Title: Protein content of mouse left ventricle after sham surgery [1-233 of 4194]

Left ventricles were taken from mice ten weeks after a sham version of aortic banding surgery. For the last two weeks the mice received saline from an osmotic pump. Tissue proteins were digested, fractionated at high pH and measured by label-free mass spectrometry.

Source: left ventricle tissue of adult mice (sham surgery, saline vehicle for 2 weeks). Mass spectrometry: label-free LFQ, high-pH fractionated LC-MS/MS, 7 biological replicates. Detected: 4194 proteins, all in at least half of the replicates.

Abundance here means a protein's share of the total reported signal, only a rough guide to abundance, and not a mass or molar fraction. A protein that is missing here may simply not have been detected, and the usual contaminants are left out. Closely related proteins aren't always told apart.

1. Myh6 (Myosin-6) [Q02566] — 7.1%
2. Atp5f1a (ATP synthase F(1) complex subunit alpha, mitochondrial) [Q03265] — 2%
3. Aco2 (Aconitate hydratase, mitochondrial) [Q99KI0] — 1.7%
4. Ttn (Titin) [A2ASS6] — 1.6%
5. Mb (Myoglobin) [P04247] — 1.6%
6. Alb (Albumin) [P07724] — 1.5%
7. Atp5f1b (ATP synthase F(1) complex catalytic subunit beta, mitochondrial) [P56480] — 1.4%
8. Hadha (Trifunctional enzyme subunit alpha, mitochondrial) [Q8BMS1] — 1.4%
9. Atp2a2 (Sarcoplasmic/endoplasmic reticulum calcium ATPase 2) [O55143] — 1.2%
10. Mdh2 (Malate dehydrogenase, mitochondrial) [P08249] — 1.1%
11. Actc1 (Actin, alpha cardiac muscle 1) [P68033] — 1.1%
12. Myl2 (Myosin regulatory light chain 2, ventricular/cardiac muscle isoform) [P51667] — 1.1%
13. Myl3 (Myosin light chain 3) [P09542] — 0.92%
14. Mybpc3 (Myosin-binding protein C, cardiac-type) [O70468] — 0.9%
15. Ckmt2 (Creatine kinase S-type, mitochondrial) [Q6P8J7] — 0.89%
16. Got2 (Aspartate aminotransferase, mitochondrial) [P05202] — 0.86%
17. Idh2 (Isocitrate dehydrogenase [NADP], mitochondrial) [P54071] — 0.86%
18. Aldoa (Fructose-bisphosphate aldolase A) [P05064] — 0.85%
19. Ckm (Creatine kinase M-type) [P07310] — 0.84%
20. Acaa2 (3-ketoacyl-CoA thiolase, mitochondrial) [Q8BWT1] — 0.82%
21. Slc25a4 (ADP/ATP translocase 1) [P48962] — 0.79%
22. Gapdh (Glyceraldehyde-3-phosphate dehydrogenase) [P16858] — 0.71%
23. Ogdh (2-oxoglutarate dehydrogenase complex component E1) [Q60597] — 0.7%
24. Acadl (Long-chain specific acyl-CoA dehydrogenase, mitochondrial) [P51174] — 0.69%
25. Hadhb (Trifunctional enzyme subunit beta, mitochondrial) [Q99JY0] — 0.65%
26. Etfa (Electron transfer flavoprotein subunit alpha, mitochondrial) [Q99LC5] — 0.63%
27. Tpm1 (Tropomyosin alpha-1 chain) [P58771] — 0.62%
28. Etfb (Electron transfer flavoprotein subunit beta) [Q9DCW4] — 0.61%
29. Nnt (NAD(P) transhydrogenase, mitochondrial) [Q61941] — 0.6%
30. Fabp3 (Fatty acid-binding protein, heart) [P11404] — 0.6%
31. Hspd1 (60 kDa heat shock protein, mitochondrial) [P63038] — 0.59%
32. Hba (Hemoglobin subunit alpha) [P01942] — 0.58%
33. Eno3 (Beta-enolase) [P21550] — 0.57%
34. Acadvl (Very long-chain specific acyl-CoA dehydrogenase, mitochondrial) [P50544] — 0.56%
35. Acadm (Medium-chain specific acyl-CoA dehydrogenase, mitochondrial) [P45952] — 0.56%
36. Sdha (Succinate dehydrogenase [ubiquinone] flavoprotein subunit, mitochondrial) [Q8K2B3] — 0.53%
37. Sucla2 (Succinate--CoA ligase [ADP-forming] subunit beta, mitochondrial) [Q9Z2I9] — 0.51%
38. Mdh1 (Malate dehydrogenase, cytoplasmic) [P14152] — 0.5%
39. Hadh (Hydroxyacyl-coenzyme A dehydrogenase, mitochondrial) [Q61425] — 0.49%
40. Myom1 (Myomesin-1) [Q62234] — 0.48%
41. Hspa9 (Stress-70 protein, mitochondrial) [P38647] — 0.47%
42. Atp5po (ATP synthase peripheral stalk subunit OSCP, mitochondrial) [Q9DB20] — 0.47%
43. Acat1 (Acetyl-CoA acetyltransferase, mitochondrial) [Q8QZT1] — 0.47%
44. Tpi1 (Triosephosphate isomerase) [P17751] — 0.47%
45. Got1 (Aspartate aminotransferase, cytoplasmic) [P05201] — 0.46%
46. Pkm (Pyruvate kinase PKM) [P52480] — 0.45%
47. Hbb-b1 (Hemoglobin subunit beta-1) [P02088] — 0.45%
48. Fh (Fumarate hydratase, mitochondrial) [P97807] — 0.45%
49. Cycs (Cytochrome c, somatic) [P62897] — 0.45%
50. Cs (Citrate synthase, mitochondrial) [Q9CZU6] — 0.43%
51. Dld (Dihydrolipoyl dehydrogenase, mitochondrial) [O08749] — 0.43%
52. Pdha1 (Pyruvate dehydrogenase E1 component subunit alpha, somatic form, mitochondrial) [P35486] — 0.42%
53. Etfdh (Electron transfer flavoprotein-ubiquinone oxidoreductase, mitochondrial) [Q921G7] — 0.41%
54. Uqcrc2 (Cytochrome b-c1 complex subunit 2, mitochondrial) [Q9DB77] — 0.41%
55. Atp5f1c (ATP synthase F(1) complex subunit gamma, mitochondrial) [Q91VR2] — 0.4%
56. Pgk1 (Phosphoglycerate kinase 1) [P09411] — 0.4%
57. Tf (Serotransferrin) [Q921I1] — 0.39%
58. Pygm (Glycogen phosphorylase, muscle form) [Q9WUB3] — 0.39%
59. Ndufs1 (NADH-ubiquinone oxidoreductase 75 kDa subunit, mitochondrial) [Q91VD9] — 0.38%
60. Ldhb (L-lactate dehydrogenase B chain) [P16125] — 0.38%
61. Hspa8 (Heat shock cognate 71 kDa protein) [P63017] — 0.38%
62. Idh3a (Isocitrate dehydrogenase [NAD] subunit alpha, mitochondrial) [Q9D6R2] — 0.37%
63. Uqcrc1 (Cytochrome b-c1 complex subunit 1, mitochondrial) [Q9CZ13] — 0.35%
64. Atp5pd (ATP synthase peripheral stalk subunit d, mitochondrial) [Q9DCX2] — 0.35%
65. Srl (Sarcalumenin) [Q7TQ48] — 0.35%
66. Dlat (Dihydrolipoyllysine-residue acetyltransferase component of pyruvate dehydrogenase complex, mitochondrial) [Q8BMF4] — 0.34%
67. Atp5pb (ATP synthase peripheral stalk subunit b, mitochondrial) [Q9CQQ7] — 0.32%
68. Decr1 (2,4-dienoyl-CoA reductase [(3E)-enoyl-CoA-producing], mitochondrial) [Q9CQ62] — 0.32%
69. Pgam2 (Phosphoglycerate mutase 2) [O70250] — 0.32%
70. Immt (MICOS complex subunit Mic60) [Q8CAQ8] — 0.32%
71. Hsp90ab1 (Heat shock protein HSP 90-beta) [P11499] — 0.31%
72. Oxct1 (Succinyl-CoA:3-ketoacid coenzyme A transferase 1, mitochondrial) [Q9D0K2] — 0.31%
73. Suclg1 (Succinate--CoA ligase [ADP/GDP-forming] subunit alpha, mitochondrial) [Q9WUM5] — 0.3%
74. Pdhb (Pyruvate dehydrogenase E1 component subunit beta, mitochondrial) [Q9D051] — 0.3%
75. Tufm (Elongation factor Tu, mitochondrial) [Q8BFR5] — 0.29%
76. Gatd3 (Glutamine amidotransferase-like class 1 domain-containing protein 3, mitochondrial) [Q9D172] — 0.28%
77. Sdhb (Succinate dehydrogenase [ubiquinone] iron-sulfur subunit, mitochondrial) [Q9CQA3] — 0.28%
78. Ak1 (Adenylate kinase isoenzyme 1) [Q9R0Y5] — 0.28%
79. Acsl1 (Long-chain-fatty-acid--CoA ligase 1) [P41216] — 0.28%
80. Eci1 (Enoyl-CoA delta isomerase 1, mitochondrial) [P42125] — 0.27%
81. Atp1a1 (Sodium/potassium-transporting ATPase subunit alpha-1) [Q8VDN2] — 0.27%
82. Cox5a (Cytochrome c oxidase subunit 5A, mitochondrial) [P12787] — 0.26%
83. Apoa1 (Apolipoprotein A-I) [Q00623] — 0.26%
84. Csrp3 (Cysteine and glycine-rich protein 3) [P50462] — 0.25%
85. Fabp4 (Fatty acid-binding protein, adipocyte) [P04117] — 0.25%
86. Ech1 (Delta(3,5)-Delta(2,4)-dienoyl-CoA isomerase, mitochondrial) [O35459] — 0.25%
87. Ldb3 (LIM domain-binding protein 3) [Q9JKS4] — 0.25%
88. Cpt2 (Carnitine O-palmitoyltransferase 2, mitochondrial) [P52825] — 0.24%
89. Echs1 (Enoyl-CoA hydratase, mitochondrial) [Q8BH95] — 0.24%
90. Gpi (Glucose-6-phosphate isomerase) [P06745] — 0.24%
91. Eef1a2 (Elongation factor 1-alpha 2) [P62631] — 0.23%
92. Prdx5 (Peroxiredoxin-5, mitochondrial) [P99029] — 0.23%
93. Idh3g (Isocitrate dehydrogenase [NAD] subunit gamma 1, mitochondrial) [P70404] — 0.23%
94. Pygb (Glycogen phosphorylase, brain form) [Q8CI94] — 0.23%
95. Nipsnap2 (Protein NipSnap homolog 2) [O55126] — 0.22%
96. Tubb4b (Tubulin beta-4B chain) [P68372] — 0.22%
97. Acads (Short-chain specific acyl-CoA dehydrogenase, mitochondrial) [Q07417] — 0.22%
98. Ldha (L-lactate dehydrogenase A chain) [P06151] — 0.22%
99. Anxa6 (Annexin A6) [P14824] — 0.22%
100. Cox6b1 (Cytochrome c oxidase subunit 6B1) [P56391] — 0.22%
101. Casq2 (Calsequestrin-2) [O09161] — 0.21%
102. Sod2 (Superoxide dismutase [Mn], mitochondrial) [P09671] — 0.21%
103. Akr1b1 (Aldo-keto reductase family 1 member B1) [P45376] — 0.21%
104. Nme2 (Nucleoside diphosphate kinase B) [Q01768] — 0.2%
105. Atp5me (ATP synthase F(0) complex subunit e, mitochondrial) [Q06185] — 0.2%
106. Hspa5 (Endoplasmic reticulum chaperone BiP) [P20029] — 0.2%
107. Ivd (Isovaleryl-CoA dehydrogenase, mitochondrial) [Q9JHI5] — 0.2%
108. Vdac1 (Non-selective voltage-gated ion channel VDAC1) [Q60932] — 0.2%
109. Cryab (Alpha-crystallin B chain) [P23927] — 0.2%
110. Dlst (Dihydrolipoyllysine-residue succinyltransferase component of 2-oxoglutarate dehydrogenase complex, mitochondrial) [Q9D2G2] — 0.2%
111. Ndufv1 (NADH dehydrogenase [ubiquinone] flavoprotein 1, mitochondrial) [Q91YT0] — 0.19%
112. Aldh6a1 (Methylmalonate-semialdehyde/malonate-semialdehyde dehydrogenase [acylating], mitochondrial) [Q9EQ20] — 0.19%
113. Cox5b (Cytochrome c oxidase subunit 5B, mitochondrial) [P19536] — 0.19%
114. Cox6c (Cytochrome c oxidase subunit 6C) [Q9CPQ1] — 0.19%
115. Eef2 (Elongation factor 2) [P58252] — 0.18%
116. Cox4i1 (Cytochrome c oxidase subunit 4 isoform 1, mitochondrial) [P19783] — 0.18%
117. Vcl (Vinculin) [Q64727] — 0.18%
118. Trim72 (Tripartite motif-containing protein 72) [Q1XH17] — 0.17%
119. Hspe1 (10 kDa heat shock protein, mitochondrial) [Q64433] — 0.17%
120. Eno1 (Alpha-enolase) [P17182] — 0.17%
121. Atp5f1e (ATP synthase F(1) complex subunit epsilon, mitochondrial) [P56382] — 0.17%
122. Cyc1 (Cytochrome c1, heme protein, mitochondrial) [Q9D0M3] — 0.16%
123. Tnnt2 (Troponin T, cardiac muscle) [P50752] — 0.16%
124. Vcp (Transitional endoplasmic reticulum ATPase) [Q01853] — 0.16%
125. Acot2 (Acyl-coenzyme A thioesterase 2, mitochondrial) [Q9QYR9] — 0.16%
126. Pgm1 (Phosphoglucomutase-1) [Q9D0F9] — 0.16%
127. Crat (Carnitine O-acetyltransferase) [P47934] — 0.16%
128. Serpina1d (Alpha-1-antitrypsin 1-4) [Q00897] — 0.16%
129. Acot13 (Acyl-coenzyme A thioesterase 13) [Q9CQR4] — 0.16%
130. Pfkm (ATP-dependent 6-phosphofructokinase, muscle type) [P47857] — 0.16%
131. Atp5mg (ATP synthase F(0) complex subunit g, mitochondrial) [Q9CPQ8] — 0.16%
132. Sod1 (Superoxide dismutase [Cu-Zn]) [P08228] — 0.16%
133. Uqcrb (Cytochrome b-c1 complex subunit 7) [Q9D855] — 0.15%
134. Myh4 (Myosin-4) [Q5SX39] — 0.15%
135. Lrpprc (Leucine-rich PPR motif-containing protein, mitochondrial) [Q6PB66] — 0.15%
136. Naca (Nascent polypeptide-associated complex subunit alpha, muscle-specific form) [P70670] — 0.15%
137. Atp5pf (ATP synthase peripheral stalk subunit F6, mitochondrial) [P97450] — 0.15%
138. Vwa8 (von Willebrand factor A domain-containing protein 8) [Q8CC88] — 0.15%
139. Fhl2 (Four and a half LIM domains protein 2) [O70433] — 0.15%
140. Cpt1b (Carnitine O-palmitoyltransferase 1, muscle isoform) [Q924X2] — 0.15%
141. Tuba4a (Tubulin alpha-4A chain) [P68368] — 0.15%
142. Ndufa4 (Cytochrome c oxidase subunit NDUFA4) [Q62425] — 0.15%
143. Uqcrfs1 (Cytochrome b-c1 complex subunit Rieske, mitochondrial) [Q9CR68] — 0.14%
144. Obscn (Obscurin) [A2AAJ9] — 0.14%
145. Pzp (Pregnancy zone protein) [Q61838] — 0.14%
146. Aldh4a1 (Delta-1-pyrroline-5-carboxylate dehydrogenase, mitochondrial) [Q8CHT0] — 0.13%
147. Crip2 (Cysteine-rich protein 2) [Q9DCT8] — 0.13%
148. Phb2 (Prohibitin-2) [O35129] — 0.13%
149. Sptan1 (Spectrin alpha chain, non-erythrocytic 1) [P16546] — 0.13%
150. Ywhag (14-3-3 protein gamma) [P61982] — 0.13%
151. C3 (Complement C3) [P01027] — 0.13%
152. Ndufa8 (NADH dehydrogenase [ubiquinone] 1 alpha subcomplex subunit 8) [Q9DCJ5] — 0.13%
153. Aldh2 (Aldehyde dehydrogenase, mitochondrial) [P47738] — 0.13%
154. Pcca (Propionyl-CoA carboxylase alpha chain, mitochondrial) [Q91ZA3] — 0.13%
155. Aifm1 (Apoptosis-inducing factor 1, mitochondrial) [Q9Z0X1] — 0.12%
156. Opa1 (Dynamin-like GTPase OPA1, mitochondrial) [P58281] — 0.12%
157. Slc25a3 (Solute carrier family 25 member 3) [Q8VEM8] — 0.12%
158. Vim (Vimentin) [P20152] — 0.12%
159. Prdx2 (Peroxiredoxin-2) [Q61171] — 0.12%
160. Tnni3 (Troponin I, cardiac muscle) [P48787] — 0.12%
161. Dmd (Dystrophin) [P11531] — 0.12%
162. Fga (Fibrinogen alpha chain) [E9PV24] — 0.12%
163. Ryr2 (Ryanodine receptor 2) [E9Q401] — 0.12%
164. Phb1 (Prohibitin 1) [P67778] — 0.12%
165. Atp5mf (ATP synthase F(0) complex subunit f, mitochondrial) [P56135] — 0.12%
166. Cavin1 (Caveolae-associated protein 1) [O54724] — 0.12%
167. Flnc (Filamin-C) [Q8VHX6] — 0.11%
168. Tln1 (Talin-1) [P26039] — 0.11%
169. Atp5f1d (ATP synthase F(1) complex subunit delta, mitochondrial) [Q9D3D9] — 0.11%
170. Msn (Moesin) [P26041] — 0.11%
171. Hibch (3-hydroxyisobutyryl-CoA hydrolase, mitochondrial) [Q8QZS1] — 0.11%
172. Hpx (Hemopexin) [Q91X72] — 0.11%
173. Ppia (Peptidyl-prolyl cis-trans isomerase A) [P17742] — 0.11%
174. Slc25a5 (ADP/ATP translocase 2) [P51881] — 0.11%
175. Hk2 (Hexokinase-2) [O08528] — 0.11%
176. Prdx1 (Peroxiredoxin-1) [P35700] — 0.11%
177. Slc25a11 (Mitochondrial 2-oxoglutarate/malate carrier protein) [Q9CR62] — 0.11%
178. Park7 (Parkinson disease protein 7 homolog) [Q99LX0] — 0.11%
179. Vdac2 (Non-selective voltage-gated ion channel VDAC2) [Q60930] — 0.11%
180. Chchd3 (MICOS complex subunit Mic19) [Q9CRB9] — 0.11%
181. Ephx2 (Bifunctional epoxide hydrolase 2) [P34914] — 0.1%
182. Ugp2 (UTP--glucose-1-phosphate uridylyltransferase) [Q91ZJ5] — 0.1%
183. Cisd1 (CDGSH iron-sulfur domain-containing protein 1) [Q91WS0] — 0.1%
184. Prdx6 (Peroxiredoxin-6) [O08709] — 0.097%
185. Ndufa6 (NADH dehydrogenase [ubiquinone] 1 alpha subcomplex subunit 6) [Q9CQZ5] — 0.097%
186. Pebp1 (Phosphatidylethanolamine-binding protein 1) [P70296] — 0.096%
187. Ndufs6 (NADH dehydrogenase [ubiquinone] iron-sulfur protein 6, mitochondrial) [P52503] — 0.096%
188. Bdh1 (D-beta-hydroxybutyrate dehydrogenase, mitochondrial) [Q80XN0] — 0.096%
189. Pdhx (Pyruvate dehydrogenase protein X component, mitochondrial) [Q8BKZ9] — 0.095%
190. Uqcrh (Cytochrome b-c1 complex subunit 6, mitochondrial) [P99028] — 0.095%
191. Mccc1 (Methylcrotonoyl-CoA carboxylase subunit alpha, mitochondrial) [Q99MR8] — 0.094%
192. Slc25a12 (Electrogenic aspartate/glutamate antiporter SLC25A12, mitochondrial) [Q8BH59] — 0.094%
193. Ndufa9 (NADH dehydrogenase [ubiquinone] 1 alpha subcomplex subunit 9, mitochondrial) [Q9DC69] — 0.093%
194. Ndufa2 (NADH dehydrogenase [ubiquinone] 1 alpha subcomplex subunit 2) [Q9CQ75] — 0.093%
195. Anxa2 (Annexin A2) [P07356] — 0.093%
196. Hspb1 (Heat shock protein beta-1) [P14602] — 0.091%
197. Ndrg2 (Protein NDRG2) [Q9QYG0] — 0.091%
198. Lonp1 (Lon protease homolog, mitochondrial) [Q8CGK3] — 0.091%
199. H1-2 (Histone H1.2) [P15864] — 0.091%
200. Hsdl2 (Hydroxysteroid dehydrogenase-like protein 2) [Q2TPA8] — 0.091%
201. Nebl (Nebulette) [Q0II04] — 0.088%
202. Hk1 (Hexokinase-1) [P17710] — 0.088%
203. Dhrs4 (Dehydrogenase/reductase SDR family member 4) [Q99LB2] — 0.088%
204. Rps27a (Ubiquitin-ribosomal protein eS31 fusion protein) [P62983] — 0.088%
205. Ppif (Peptidyl-prolyl cis-trans isomerase F, mitochondrial) [Q99KR7] — 0.086%
206. Sptbn1 (Spectrin beta chain, non-erythrocytic 1) [Q62261] — 0.086%
207. Ndufs5 (NADH dehydrogenase [ubiquinone] iron-sulfur protein 5) [Q99LY9] — 0.086%
208. Ywhae (14-3-3 protein epsilon) [P62259] — 0.085%
209. Ndufa10 (NADH dehydrogenase [ubiquinone] 1 alpha subcomplex subunit 10, mitochondrial) [Q99LC3] — 0.085%
210. Coq9 (Ubiquinone biosynthesis protein COQ9, mitochondrial) [Q8K1Z0] — 0.085%
211. Pccb (Propionyl-CoA carboxylase beta chain, mitochondrial) [Q99MN9] — 0.083%
212. Tnnc1 (Troponin C, slow skeletal and cardiac muscles) [P19123] — 0.082%
213. Acss1 (Acetyl-coenzyme A synthetase 2-like, mitochondrial) [Q99NB1] — 0.081%
214. Ahsg (Alpha-2-HS-glycoprotein) [P29699] — 0.081%
215. Ndufa12 (NADH dehydrogenase [ubiquinone] 1 alpha subcomplex subunit 12) [Q7TMF3] — 0.081%
216. Dbt (Lipoamide acyltransferase component of branched-chain alpha-keto acid dehydrogenase complex, mitochondrial) [P53395] — 0.081%
217. Ndufs2 (NADH dehydrogenase [ubiquinone] iron-sulfur protein 2, mitochondrial) [Q91WD5] — 0.081%
218. Hp (Haptoglobin) [Q61646] — 0.08%
219. Ndufv2 (NADH dehydrogenase [ubiquinone] flavoprotein 2, mitochondrial) [Q9D6J6] — 0.079%
220. Ndufa5 (NADH dehydrogenase [ubiquinone] 1 alpha subcomplex subunit 5) [Q9CPP6] — 0.079%
221. Uqcrq (Cytochrome b-c1 complex subunit 8) [Q9CQ69] — 0.078%
222. Gstk1 (Glutathione S-transferase kappa 1) [Q9DCM2] — 0.077%
223. Gstm1 (Glutathione S-transferase Mu 1) [P10649] — 0.077%
224. Macrod1 (ADP-ribose glycohydrolase MACROD1) [Q922B1] — 0.077%
225. Prdx3 (Thioredoxin-dependent peroxide reductase, mitochondrial) [P20108] — 0.077%
226. Ndufb10 (NADH dehydrogenase [ubiquinone] 1 beta subcomplex subunit 10) [Q9DCS9] — 0.077%
227. Dync1h1 (Cytoplasmic dynein 1 heavy chain 1) [Q9JHU4] — 0.077%
228. Lmna (Prelamin-A/C) [P48678] — 0.075%
229. Smyd1 (Histone-lysine N-methyltransferase Smyd1) [P97443] — 0.074%
230. Mccc2 (Methylcrotonoyl-CoA carboxylase beta chain, mitochondrial) [Q3ULD5] — 0.074%
231. Glud1 (Glutamate dehydrogenase 1, mitochondrial) [P26443] — 0.073%
232. Fgg (Fibrinogen gamma chain) [Q8VCM7] — 0.073%
233. Actn2 (Alpha-actinin-2) [Q9JI91] — 0.072%

Cardiac myosin heavy chain (Myh6), the myosin light chains, titin and cardiac actin rank near the top, alongside ATP synthase, TCA cycle and fatty acid oxidation enzymes, myoglobin and creatine kinases. This mix fits a heart that relies on fatty acid oxidation to fuel contraction. Albumin and hemoglobin come from blood retained in the tissue.